I79_011669 Mitochondrial import receptor subunit TOM34, Cricetulus griseus [G3HLS5]

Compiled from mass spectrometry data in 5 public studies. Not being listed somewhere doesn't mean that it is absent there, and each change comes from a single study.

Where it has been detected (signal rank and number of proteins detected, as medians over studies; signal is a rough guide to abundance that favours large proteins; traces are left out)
CHO-K1 cells [#1000 of 3700 (4 studies, 540 to 1400)]
CHO-K1GS cells [#2200 of 4700 (1 study)]

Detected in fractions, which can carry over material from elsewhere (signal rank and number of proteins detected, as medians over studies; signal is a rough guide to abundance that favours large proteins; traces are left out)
CHO cells, subcellular fractions pooled [#940 of 4600 (1 study)]